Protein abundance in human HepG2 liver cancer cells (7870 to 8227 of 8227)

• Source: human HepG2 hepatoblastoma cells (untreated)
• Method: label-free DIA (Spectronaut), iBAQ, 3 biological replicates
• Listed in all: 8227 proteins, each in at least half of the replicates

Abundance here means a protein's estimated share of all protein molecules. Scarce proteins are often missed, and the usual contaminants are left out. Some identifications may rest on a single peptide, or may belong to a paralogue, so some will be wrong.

• RAPGEF1, Rap guanine nucleotide exchange factor 1 [0.16 ppm]
• BRCA2, Breast cancer type 2 susceptibility protein [0.16 ppm]
• NCAM1, Neural cell adhesion molecule 1 [0.16 ppm]
• BRD10, Uncharacterized bromodomain-containing protein 10 [0.16 ppm]
• ADNP2, Activity-dependent neuroprotector homeobox protein 2 [0.16 ppm]
• SKI, Ski oncogene [0.16 ppm]
• TMEM94, Transmembrane protein 94 [0.16 ppm]
• CYP2C8, Cytochrome P450 2C8 [0.16 ppm]
• CLCNKB, Chloride channel protein ClC-Kb [0.15 ppm]
• PMS2CL, Protein PMS2CL [0.15 ppm, found in 2 of 3]
• RNFT1, E3 ubiquitin-protein ligase RNFT1 [0.15 ppm]
• PCSK5, Proprotein convertase subtilisin/kexin type 5 [0.15 ppm]
• ARHGAP32, Rho GTPase-activating protein 32 [0.15 ppm]
• CNST, Consortin [0.15 ppm, found in 2 of 3]
• SEMA4B, Semaphorin-4B [0.15 ppm]
• FAM219B, Protein FAM219B [0.15 ppm]
• GMEB1, Glucocorticoid modulatory element-binding protein 1 [0.15 ppm, found in 2 of 3]
• TSPAN7, Tetraspanin-7 [0.15 ppm, found in 2 of 3]
• ANKRD11, Ankyrin repeat domain-containing protein 11 [0.15 ppm]
• APPBP2, Amyloid protein-binding protein 2 [0.15 ppm, found in 2 of 3]
• FBXL4, F-box/LRR-repeat protein 4 [0.15 ppm, found in 2 of 3]
• ZNF883, Zinc finger protein 883 [0.15 ppm]
• GPRIN1, G protein-regulated inducer of neurite outgrowth 1 [0.15 ppm]
• EPB41L4B, Band 4.1-like protein 4B [0.15 ppm]
• SPACA9, Sperm acrosome-associated protein 9 [0.15 ppm]
• STAR, Steroidogenic acute regulatory protein, mitochondrial [0.15 ppm, found in 2 of 3]
• MYPN, Myopalladin [0.14 ppm]
• MAP2K5, Dual specificity mitogen-activated protein kinase kinase 5 [0.14 ppm]
• UBASH3A, Ubiquitin-associated and SH3 domain-containing protein A [0.14 ppm]
• SPHK2, Sphingosine kinase 2 [0.14 ppm]
• CLEC16A, Protein CLEC16A [0.14 ppm]
• GARRE1, Granule associated Rac and RHOG effector protein 1 [0.14 ppm]
• LRP2, Low-density lipoprotein receptor-related protein 2 [0.14 ppm]
• INPP5B, Type II inositol 1,4,5-trisphosphate 5-phosphatase [0.14 ppm]
• CGREF1, Cell growth regulator with EF hand domain protein 1 [0.14 ppm, found in 2 of 3]
• PTPRU, Receptor-type tyrosine-protein phosphatase U [0.14 ppm]
• TTN, Titin [0.14 ppm]
• CAPN5, Calpain-5 [0.14 ppm, found in 2 of 3]
• ANK3, Ankyrin-3 [0.14 ppm]
• ZNF891, Zinc finger protein 891 [0.14 ppm]
• SNAPC3, snRNA-activating protein complex subunit 3 [0.14 ppm]
• ACTN2, Alpha-actinin-2 [0.14 ppm]
• LPAR3, Lysophosphatidic acid receptor 3 [0.14 ppm]
• ATF3, Cyclic AMP-dependent transcription factor ATF-3 [0.14 ppm, found in 2 of 3]
• ENTPD2, Ectonucleoside triphosphate diphosphohydrolase 2 [0.14 ppm]
• DENND4B, DENN domain-containing protein 4B [0.14 ppm]
• PEX6, Peroxisomal ATPase PEX6 [0.14 ppm]
• IDUA, Alpha-L-iduronidase [0.14 ppm]
• ANKIB1, Ankyrin repeat and IBR domain-containing protein 1 [0.14 ppm]
• CHST11, Carbohydrate sulfotransferase 11 [0.14 ppm, found in 2 of 3]
• B4GALT3, Beta-1,4-galactosyltransferase 3 [0.14 ppm, found in 2 of 3]
• LIMK1, LIM domain kinase 1 [0.14 ppm, found in 2 of 3]
• MYO9A, Unconventional myosin-IXa [0.14 ppm]
• RASGRF2, Ras-specific guanine nucleotide-releasing factor 2 [0.14 ppm]
• FGGY, FGGY carbohydrate kinase domain-containing protein [0.13 ppm, found in 2 of 3]
• ERC2, ERC protein 2 [0.13 ppm]
• BCOR, BCL-6 corepressor [0.13 ppm]
• SLC36A1, Proton-coupled amino acid transporter 1 [0.13 ppm]
• CBY1, Protein chibby homolog 1 [0.13 ppm, found in 2 of 3]
• MAP3K3, Mitogen-activated protein kinase kinase kinase 3 [0.13 ppm]
• GPANK1, G patch domain and ankyrin repeat-containing protein 1 [0.13 ppm]
• SEL1L3, Protein sel-1 homolog 3 [0.13 ppm, found in 2 of 3]
• CRACD, Capping protein-inhibiting regulator of actin dynamics [0.13 ppm]
• ZNF169, Zinc finger protein 169 [0.13 ppm]
• HAL, Histidine ammonia-lyase [0.13 ppm, found in 2 of 3]
• CD5L, CD5 antigen-like [0.13 ppm, found in 2 of 3]
• SGMS1, Phosphatidylcholine:ceramide cholinephosphotransferase 1 [0.13 ppm, found in 2 of 3]
• ADAT1, tRNA-specific adenosine deaminase 1 [0.13 ppm]
• MOSPD1, Motile sperm domain-containing protein 1 [0.13 ppm, found in 2 of 3]
• TINAGL1, Tubulointerstitial nephritis antigen-like [0.13 ppm]
• FAP, Prolyl endopeptidase FAP [0.13 ppm]
• PLA2G4D, Cytosolic phospholipase A2 delta [0.13 ppm]
• SIMC1, SUMO-interacting motif-containing protein 1 [0.13 ppm]
• GNPTAB, N-acetylglucosamine-1-phosphotransferase subunits alpha/beta [0.13 ppm]
• RNF115, E3 ubiquitin-protein ligase RNF115 [0.13 ppm, found in 2 of 3]
• SORCS1, VPS10 domain-containing receptor SorCS1 [0.13 ppm, found in 2 of 3]
• ARSK, Arylsulfatase K [0.12 ppm]
• PLXNA2, Plexin-A2 [0.12 ppm]
• FZD6, Frizzled-6 [0.12 ppm, found in 2 of 3]
• KIAA0825, Uncharacterized protein KIAA0825 [0.12 ppm]
• HOXA5, Homeobox protein Hox-A5 [0.12 ppm]
• FMNL3, Formin-like protein 3 [0.12 ppm, found in 2 of 3]
• RGL1, Ral guanine nucleotide dissociation stimulator-like 1 [0.12 ppm, found in 2 of 3]
• NFIL3, Nuclear factor interleukin-3-regulated protein [0.12 ppm]
• HRC, Sarcoplasmic reticulum histidine-rich calcium-binding protein [0.12 ppm]
• ADPRH, ADP-ribosylhydrolase ARH1 [0.12 ppm]
• FOXM1, Forkhead box protein M1 [0.12 ppm]
• TAGAP, T-cell activation Rho GTPase-activating protein [0.12 ppm, found in 2 of 3]
• PPIP5K1, Inositol hexakisphosphate and diphosphoinositol-pentakisphosphate kinase 1 [0.12 ppm]
• GNA14, Guanine nucleotide-binding protein subunit alpha-14 [0.12 ppm]
• BMP1, Bone morphogenetic protein 1 [0.12 ppm]
• FGD6, FYVE, RhoGEF and PH domain-containing protein 6 [0.12 ppm]
• NSUN3, tRNA (cytosine(34)-C(5))-methyltransferase, mitochondrial [0.12 ppm]
• PPP2R3A, Serine/threonine-protein phosphatase 2A regulatory subunit B'' subunit alpha [0.12 ppm, found in 2 of 3]
• PPP1R3D, Protein phosphatase 1 regulatory subunit 3D [0.12 ppm, found in 2 of 3]
• PLEKHM1, Pleckstrin homology domain-containing family M member 1 [0.12 ppm]
• EXPH5, Exophilin-5 [0.12 ppm]
• NEU3, Sialidase-3 [0.12 ppm]
• TMEM186, Transmembrane protein 186 [0.12 ppm]
• TENT5A, Terminal nucleotidyltransferase 5A [0.11 ppm, found in 2 of 3]
• CCDC18, Coiled-coil domain-containing protein 18 [0.11 ppm]
• SLC2A9, Solute carrier family 2, facilitated glucose transporter member 9 [0.11 ppm]
• SPON1, Spondin-1 [0.11 ppm, found in 2 of 3]
• ICE1, Little elongation complex subunit 1 [0.11 ppm]
• BDP1, Transcription factor TFIIIB component B'' homolog [0.11 ppm]
• CAPN15, Calpain-15 [0.11 ppm, found in 2 of 3]
• RWDD3, RWD domain-containing protein 3 [0.11 ppm]
• RECQL4, ATP-dependent DNA helicase Q4 [0.11 ppm]
• DOCK8, Dedicator of cytokinesis protein 8 [0.11 ppm, found in 2 of 3]
• BTN3A3, Butyrophilin subfamily 3 member A3 [0.11 ppm]
• DOCK11, Dedicator of cytokinesis protein 11 [0.11 ppm, found in 2 of 3]
• RGPD5, RANBP2-like and GRIP domain-containing protein 5/6 [0.11 ppm]
• R3HCC1L, Coiled-coil domain-containing protein R3HCC1L [0.11 ppm]
• SV2A, Synaptic vesicle glycoprotein 2A [0.11 ppm, found in 2 of 3]
• ZNF276, Zinc finger protein 276 [0.11 ppm]
• ARHGEF6, Rho guanine nucleotide exchange factor 6 [0.11 ppm, found in 2 of 3]
• MKS1, Tectonic-like complex member MKS1 [0.11 ppm]
• PSD3, PH and SEC7 domain-containing protein 3 [0.11 ppm, found in 2 of 3]
• LRRC28, Leucine-rich repeat-containing protein 28 [0.11 ppm, found in 2 of 3]
• LMBRD2, G-protein coupled receptor-associated protein LMBRD2 [0.11 ppm]
• SLC20A2, Sodium-dependent phosphate transporter 2 [0.11 ppm, found in 2 of 3]
• E2F2, Transcription factor E2F2 [0.11 ppm, found in 2 of 3]
• SOAT2, Sterol O-acyltransferase 2 [0.11 ppm, found in 2 of 3]
• MLLT10, Protein AF-10 [0.11 ppm]
• BRWD1, Bromodomain and WD repeat-containing protein 1 [0.11 ppm]
• SLC13A3, Na(+)/dicarboxylate cotransporter 3 [0.11 ppm]
• CNTRL, Centriolin [0.11 ppm, found in 2 of 3]
• RUNDC1, RUN domain-containing protein 1 [0.11 ppm, found in 2 of 3]
• BLTP2, Bridge-like lipid transfer protein family member 2 [0.1 ppm]
• BICRA, BRD4-interacting chromatin-remodeling complex-associated protein [0.1 ppm]
• RLIM, E3 ubiquitin-protein ligase RLIM [0.1 ppm, found in 2 of 3]
• KIF27, Kinesin-like protein KIF27 [0.1 ppm, found in 2 of 3]
• WDR7, WD repeat-containing protein 7 [0.1 ppm]
• MMRN1, Multimerin-1 [0.1 ppm]
• ULK1, Serine/threonine-protein kinase ULK1 [0.1 ppm, found in 2 of 3]
• KIF1A, Kinesin-like protein KIF1A [0.1 ppm]
• NUPR1, Nuclear protein 1 [0.1 ppm]
• SNX19, Sorting nexin-19 [0.099 ppm, found in 2 of 3]
• UBTD2, Ubiquitin domain-containing protein 2 [0.099 ppm]
• UGCG, Ceramide glucosyltransferase [0.099 ppm, found in 2 of 3]
• WDR35, WD repeat-containing protein 35 [0.098 ppm, found in 2 of 3]
• RIPOR2, Rho family-interacting cell polarization regulator 2 [0.098 ppm, found in 2 of 3]
• SPATA18, Mitochondria-eating protein [0.098 ppm]
• PIK3CD, Phosphatidylinositol 4,5-bisphosphate 3-kinase catalytic subunit delta isoform [0.096 ppm]
• RANBP17, Ran-binding protein 17 [0.096 ppm]
• OSBPL6, Oxysterol-binding protein-related protein 6 [0.095 ppm, found in 2 of 3]
• CYP4V2, Cytochrome P450 4V2 [0.095 ppm]
• THAP3, THAP domain-containing protein 3 [0.095 ppm, found in 2 of 3]
• IPPK, Inositol-pentakisphosphate 2-kinase [0.093 ppm]
• GUCA1C, Guanylyl cyclase-activating protein 3 [0.093 ppm, found in 2 of 3]
• NRBP2, Nuclear receptor-binding protein 2 [0.093 ppm, found in 2 of 3]
• VWDE, von Willebrand factor D and EGF domain-containing protein [0.092 ppm, found in 2 of 3]
• SMPD2, Sphingomyelin phosphodiesterase 2 [0.092 ppm]
• TNR, Tenascin-R [0.091 ppm]
• SALL1, Sal-like protein 1 [0.091 ppm, found in 2 of 3]
• ZNF225, Zinc finger protein 225 [0.09 ppm, found in 2 of 3]
• CPAP, Centrosomal P4.1-associated protein [0.09 ppm, found in 2 of 3]
• SETD6, N-lysine methyltransferase SETD6 [0.089 ppm]
• CAPN9, Calpain-9 [0.088 ppm, found in 2 of 3]
• FAM111A, Serine protease FAM111A [0.088 ppm, found in 2 of 3]
• AKT3, RAC-gamma serine/threonine-protein kinase [0.088 ppm]
• CENPI, Centromere protein I [0.086 ppm, found in 2 of 3]
• FBLN2, Fibulin-2 [0.086 ppm, found in 2 of 3]
• COMP, Cartilage oligomeric matrix protein [0.085 ppm, found in 2 of 3]
• UBXN2B, UBX domain-containing protein 2B [0.084 ppm]
• ZFP2, Zinc finger protein ZFP2 [0.084 ppm]
• PTPN13, Tyrosine-protein phosphatase non-receptor type 13 [0.083 ppm, found in 2 of 3]
• CYP4F2, Cytochrome P450 4F2 [0.083 ppm]
• GPAM, Glycerol-3-phosphate acyltransferase 1, mitochondrial [0.083 ppm]
• ZNF831, Zinc finger protein 831 [0.083 ppm, found in 2 of 3]
• MACIR, Macrophage immunometabolism regulator [0.082 ppm, found in 2 of 3]
• SLC35D1, Nucleotide sugar transporter SLC35D1 [0.082 ppm, found in 2 of 3]
• CTAGE1, cTAGE family member 2 [0.082 ppm, found in 2 of 3]
• SETD1B, Histone-lysine N-methyltransferase SETD1B [0.081 ppm]
• SOCS6, Suppressor of cytokine signaling 6 [0.081 ppm, found in 2 of 3]
• SLC35A1, CMP-sialic acid transporter [0.08 ppm]
• APEX2, DNA-(apurinic or apyrimidinic site) endonuclease 2 [0.08 ppm, found in 2 of 3]
• IFT80, Intraflagellar transport protein 80 homolog [0.08 ppm, found in 2 of 3]
• OR9A1P, Olfactory receptor 9A1 [0.08 ppm, found in 2 of 3]
• PTK2B, Protein-tyrosine kinase 2-beta [0.079 ppm, found in 2 of 3]
• TEDC2, Tubulin epsilon and delta complex protein 2 [0.078 ppm]
• RHOBTB3, Rho-related BTB domain-containing protein 3 [0.078 ppm, found in 2 of 3]
• ZNF146, Zinc finger protein OZF [0.077 ppm, found in 2 of 3]
• TRAF3, TNF receptor-associated factor 3 [0.075 ppm]
• CNTNAP4, Contactin-associated protein-like 4 [0.074 ppm]
• ODF2, Outer dense fiber protein 2 [0.074 ppm]
• LCT, Lactase/phlorizin hydrolase [0.074 ppm]
• ASPM, Abnormal spindle-like microcephaly-associated protein [0.074 ppm, found in 2 of 3]
• EVI5L, EVI5-like protein [0.074 ppm]
• IFT46, Intraflagellar transport protein 46 homolog [0.073 ppm, found in 2 of 3]
• ZNF655, Zinc finger protein 655 [0.072 ppm]
• IFT52, Intraflagellar transport protein 52 homolog [0.071 ppm]
• FOXJ2, Forkhead box protein J2 [0.071 ppm]
• ZNF3, Zinc finger protein 3 [0.071 ppm]
• TNS4, Tensin-4 [0.069 ppm]
• TROAP, Tastin [0.069 ppm]
• CHADL, Chondroadherin-like protein [0.069 ppm]
• TATDN2, 3'-5' RNA nuclease TATDN2 [0.069 ppm]
• WDFY3, WD repeat and FYVE domain-containing protein 3 [0.069 ppm]
• SLC9A7, Sodium/hydrogen exchanger 7 [0.068 ppm, found in 2 of 3]
• ZMYM1, Zinc finger MYM-type protein 1 [0.068 ppm, found in 2 of 3]
• MTMR4, Phosphatidylinositol-3,5-bisphosphate 3-phosphatase MTMR4 [0.067 ppm]
• MSTN, Growth/differentiation factor 8 [0.067 ppm, found in 2 of 3]
• TMEM62, Transmembrane protein 62 [0.065 ppm]
• TRPS1, Zinc finger transcription factor Trps1 [0.065 ppm, found in 2 of 3]
• SLC6A14, Sodium- and chloride-dependent neutral and basic amino acid transporter B(0+) [0.065 ppm]
• SNX29, Sorting nexin-29 [0.065 ppm]
• FAM234B, Protein FAM234B [0.065 ppm]
• PLK4, Serine/threonine-protein kinase PLK4 [0.064 ppm, found in 2 of 3]
• CYP4F8, Cytochrome P450 4F8 [0.064 ppm]
• ANKRD42, Ankyrin repeat domain-containing protein 42 [0.064 ppm]
• ARHGAP24, Rho GTPase-activating protein 24 [0.063 ppm]
• SIAH2, E3 ubiquitin-protein ligase SIAH2 [0.063 ppm]
• FAM135A, Protein FAM135A [0.061 ppm]
• MYSM1, Deubiquitinase MYSM1 [0.061 ppm]
• HLA-G, HLA class I histocompatibility antigen, alpha chain G [0.061 ppm, found in 2 of 3]
• ZNF724, Zinc finger protein 724 [0.06 ppm, found in 2 of 3]
• USP31, Ubiquitin carboxyl-terminal hydrolase 31 [0.06 ppm]
• ST18, Suppression of tumorigenicity 18 protein [0.059 ppm]
• CHD3, Chromodomain-helicase-DNA-binding protein 3 [0.059 ppm]
• AEN, Apoptosis-enhancing nuclease [0.058 ppm, found in 2 of 3]
• PHC1, Polyhomeotic-like protein 1 [0.057 ppm, found in 2 of 3]
• MSANTD7, Myb/SANT-like DNA-binding domain-containing protein 7 [0.057 ppm, found in 2 of 3]
• FGFR1, Fibroblast growth factor receptor 1 [0.055 ppm, found in 2 of 3]
• MLXIP, MLX-interacting protein [0.054 ppm]
• USP9Y, Ubiquitin carboxyl-terminal hydrolase 9Y [0.053 ppm]
• ZNF654, Zinc finger protein 654 [0.052 ppm]
• OSMR, Oncostatin-M-specific receptor subunit beta [0.052 ppm, found in 2 of 3]
• CC2D2A, Coiled-coil and C2 domain-containing protein 2A [0.051 ppm]
• FCGBP, IgGFc-binding protein [0.051 ppm]
• GMCL1, Germ cell-less protein-like 1 [0.051 ppm]
• MINDY4, Probable ubiquitin carboxyl-terminal hydrolase MINDY-4 [0.051 ppm]
• DLG5, Disks large homolog 5 [0.05 ppm]
• RFX7, DNA-binding protein RFX7 [0.05 ppm]
• SESN1, Sestrin-1 [0.05 ppm, found in 2 of 3]
• MAST2, Microtubule-associated serine/threonine-protein kinase 2 [0.049 ppm, found in 2 of 3]
• GBP7, Guanylate-binding protein 7 [0.049 ppm, found in 2 of 3]
• KMT2C, Histone-lysine N-methyltransferase 2C [0.049 ppm]
• SUCO, SUN domain-containing ossification factor [0.048 ppm]
• KDM4C, Lysine-specific demethylase 4C [0.048 ppm, found in 2 of 3]
• SENP5, Sentrin-specific protease 5 [0.047 ppm, found in 2 of 3]
• SYBU, Syntabulin [0.047 ppm, found in 2 of 3]
• HIVEP1, Zinc finger protein 40 [0.046 ppm, found in 2 of 3]
• LRG1, Leucine-rich alpha-2-glycoprotein [0.046 ppm, found in 2 of 3]
• TBC1D1, TBC1 domain family member 1 [0.046 ppm]
• YAE1, Protein YAE1 homolog [0.046 ppm]
• BRWD3, Bromodomain and WD repeat-containing protein 3 [0.046 ppm]
• AOPEP, Aminopeptidase O [0.045 ppm, found in 2 of 3]
• CEP95, Centrosomal protein of 95 kDa [0.044 ppm]
• USP27X, Ubiquitin carboxyl-terminal hydrolase 27 [0.044 ppm]
• KLHL25, Kelch-like protein 25 [0.043 ppm]
• FMO4, Dimethylaniline monooxygenase [N-oxide-forming] 4 [0.043 ppm]
• LILRA4, Leukocyte immunoglobulin-like receptor subfamily A member 4 [0.043 ppm]
• LEPROT, Leptin receptor gene-related protein [0.043 ppm, found in 2 of 3]
• ZNF544, Zinc finger protein 544 [0.043 ppm]
• RBL2, Retinoblastoma-like protein 2 [0.042 ppm]
• ATXN7, Ataxin-7 [0.041 ppm]
• MIER3, Mesoderm induction early response protein 3 [0.04 ppm, found in 2 of 3]
• PHF20, PHD finger protein 20 [0.04 ppm]
• EPHB3, Ephrin type-B receptor 3 [0.039 ppm, found in 2 of 3]
• PJA1, E3 ubiquitin-protein ligase Praja-1 [0.039 ppm, found in 2 of 3]
• ZBTB38, Zinc finger and BTB domain-containing protein 38 [0.039 ppm]
• CTNND2, Catenin delta-2 [0.038 ppm]
• SCAPER, S phase cyclin A-associated protein in the endoplasmic reticulum [0.038 ppm, found in 2 of 3]
• TRIM60, Tripartite motif-containing protein 60 [0.038 ppm]
• PLXNC1, Plexin-C1 [0.038 ppm, found in 2 of 3]
• MAMDC2, MAM domain-containing protein 2 [0.038 ppm, found in 2 of 3]
• TENM1, Teneurin-1 [0.038 ppm, found in 2 of 3]
• GLI2, Zinc finger protein GLI2 [0.038 ppm, found in 2 of 3]
• PSEN2, Presenilin-2 [0.037 ppm, found in 2 of 3]
• DNAH7, Dynein axonemal heavy chain 7 [0.037 ppm]
• PITX1, Pituitary homeobox 1 [0.037 ppm]
• TAF1L, Transcription initiation factor TFIID subunit 1-like [0.037 ppm]
• OGDHL, 2-oxoglutarate dehydrogenase-like, mitochondrial [0.036 ppm, found in 2 of 3]
• DHX58, ATP-dependent RNA helicase DHX58 [0.036 ppm, found in 2 of 3]
• DEPTOR, DEP domain-containing mTOR-interacting protein [0.034 ppm]
• BNC2, Zinc finger protein basonuclin-2 [0.034 ppm, found in 2 of 3]
• TMTC4, Protein O-mannosyl-transferase TMTC4 [0.034 ppm, found in 2 of 3]
• SYN3, Synapsin-3 [0.034 ppm]
• SEMA4F, Semaphorin-4F [0.034 ppm, found in 2 of 3]
• ARHGEF5, Rho guanine nucleotide exchange factor 5 [0.034 ppm, found in 2 of 3]
• RAD54L, DNA repair and recombination protein RAD54-like [0.033 ppm, found in 2 of 3]
• TRIM46, Tripartite motif-containing protein 46 [0.031 ppm]
• KIAA1958, Uncharacterized protein KIAA1958 [0.031 ppm]
• CYP3A7, Cytochrome P450 3A7 [0.031 ppm, found in 2 of 3]
• ENOX1, Ecto-NOX disulfide-thiol exchanger 1 [0.031 ppm, found in 2 of 3]
• PKN3, Serine/threonine-protein kinase N3 [0.031 ppm, found in 2 of 3]
• FNIP1, Folliculin-interacting protein 1 [0.031 ppm, found in 2 of 3]
• ZSWIM3, Zinc finger SWIM domain-containing protein 3 [0.03 ppm, found in 2 of 3]
• DNAAF9, Dynein axonemal assembly factor 9 [0.03 ppm, found in 2 of 3]
• FAM135B, Protein FAM135B [0.03 ppm]
• ARHGAP39, Rho GTPase-activating protein 39 [0.029 ppm, found in 2 of 3]
• RASGEF1A, Ras-GEF domain-containing family member 1A [0.029 ppm, found in 2 of 3]
• MEGF8, Multiple epidermal growth factor-like domains protein 8 [0.028 ppm]
• ALMS1, Centrosome-associated protein ALMS1 [0.028 ppm]
• ZKSCAN4, Zinc finger protein with KRAB and SCAN domains 4 [0.028 ppm]
• SERGEF, Secretion-regulating guanine nucleotide exchange factor [0.027 ppm]
• MLH3, DNA mismatch repair protein Mlh3 [0.027 ppm, found in 2 of 3]
• ZFYVE26, Zinc finger FYVE domain-containing protein 26 [0.027 ppm]
• PIP5K1C, Phosphatidylinositol 4-phosphate 5-kinase type-1 gamma [0.027 ppm]
• LIFR, Leukemia inhibitory factor receptor [0.026 ppm, found in 2 of 3]
• ZNF211, Zinc finger protein 211 [0.026 ppm]
• DCHS2, Protocadherin-23 [0.025 ppm]
• AKNA, Microtubule organization protein AKNA [0.025 ppm, found in 2 of 3]
• RAD51D, DNA repair protein RAD51 homolog 4 [0.024 ppm]
• CADPS, Calcium-dependent secretion activator 1 [0.024 ppm]
• CTNNA3, Catenin alpha-3 [0.024 ppm, found in 2 of 3]
• LRP1B, Low-density lipoprotein receptor-related protein 1B [0.023 ppm]
• DNAH1, Dynein axonemal heavy chain 1 [0.023 ppm, found in 2 of 3]
• NPRL2, GATOR1 complex protein NPRL2 [0.023 ppm]
• SHPRH, E3 ubiquitin-protein ligase SHPRH [0.022 ppm]
• CASZ1, Zinc finger protein castor homolog 1 [0.022 ppm, found in 2 of 3]
• AOC1, Diamine oxidase [copper-containing] [0.022 ppm, found in 2 of 3]
• IPMK, Inositol polyphosphate multikinase [0.021 ppm, found in 2 of 3]
• ILDR2, Immunoglobulin-like domain-containing receptor 2 [0.021 ppm, found in 2 of 3]
• PPRC1, Peroxisome proliferator-activated receptor gamma coactivator-related protein 1 [0.02 ppm, found in 2 of 3]
• HS6ST1, Heparan-sulfate 6-O-sulfotransferase 1 [0.02 ppm, found in 2 of 3]
• ZNF208, Zinc finger protein 208 [0.019 ppm, found in 2 of 3]
• ZNF658, Zinc finger protein 658 [0.019 ppm]
• KDM5D, Lysine-specific demethylase 5D [0.018 ppm, found in 2 of 3]
• VPS13B, Intermembrane lipid transfer protein VPS13B [0.018 ppm]
• DDX60, Probable ATP-dependent RNA helicase DDX60 [0.018 ppm, found in 2 of 3]
• UBE3B, Ubiquitin-protein ligase E3B [0.018 ppm, found in 2 of 3]
• TENM2, Teneurin-2 [0.017 ppm, found in 2 of 3]
• DYNC2H1, Cytoplasmic dynein 2 heavy chain 1 [0.016 ppm, found in 2 of 3]
• VPS13D, Intermembrane lipid transfer protein VPS13D [0.016 ppm]
• LRP4, Low-density lipoprotein receptor-related protein 4 [0.015 ppm]
• USP38, Ubiquitin carboxyl-terminal hydrolase 38 [0.015 ppm, found in 2 of 3]
• GLI3, Transcriptional activator GLI3 [0.015 ppm, found in 2 of 3]
• ZEB1, Zinc finger E-box-binding homeobox 1 [0.015 ppm]
• SNAP91, Clathrin coat assembly protein AP180 [0.015 ppm, found in 2 of 3]
• PABPC1L, Polyadenylate-binding protein 1-like [0.014 ppm, found in 2 of 3]
• NRIP1, Nuclear receptor-interacting protein 1 [0.014 ppm]
• PRDM2, PR domain zinc finger protein 2 [0.014 ppm]
• DNHD1, Dynein heavy chain domain-containing protein 1 [0.013 ppm, found in 2 of 3]
• TLR5, Toll-like receptor 5 [0.013 ppm]
• RUBCN, Run domain Beclin-1-interacting and cysteine-rich domain-containing protein [0.012 ppm, found in 2 of 3]
• JARID2, Protein Jumonji [0.012 ppm]
• NIPSNAP3B, Protein NipSnap homolog 3B [0.012 ppm, found in 2 of 3]
• FAT2, Protocadherin Fat 2 [0.011 ppm]
• SAMD11, Sterile alpha motif domain-containing protein 11 [0.01 ppm, found in 2 of 3]
• DNAH12, Dynein axonemal heavy chain 12 [0.0099 ppm, found in 2 of 3]
• MORC4, MORC family CW-type zinc finger protein 4 [0.0097 ppm, found in 2 of 3]
• SP140L, Nuclear body protein SP140-like protein [0.0094 ppm, found in 2 of 3]
• LRRC10, Leucine-rich repeat-containing protein 10 [0.0092 ppm, found in 2 of 3]
• ZBTB17, Zinc finger and BTB domain-containing protein 17 [0.0087 ppm]
• CCDC178, Coiled-coil domain-containing protein 178 [0.0087 ppm, found in 2 of 3]
• ABCC11, ATP-binding cassette sub-family C member 11 [0.0086 ppm]
• NLRP4, NACHT, LRR and PYD domains-containing protein 4 [0.0084 ppm, found in 2 of 3]
• RGPD1, RANBP2-like and GRIP domain-containing protein 1 [0.0067 ppm]
• PCNX3, Pecanex-like protein 3 [0.0058 ppm]
• NBEA, Neurobeachin [0.0042 ppm]
• MUS81, Structure-specific endonuclease subunit MUS81 [0.0041 ppm, found in 2 of 3]
• SOX4, Transcription factor SOX-4 [0.004 ppm, found in 2 of 3]
• NUAK2, NUAK family SNF1-like kinase 2 [0.0039 ppm, found in 2 of 3]
• PKHD1L1, Fibrocystin-L [0.0031 ppm, found in 2 of 3]
• ZNF266, Zinc finger protein 266 [0.0023 ppm, found in 2 of 3]
• HMCN1, Hemicentin-1 [0.0011 ppm, found in 2 of 3]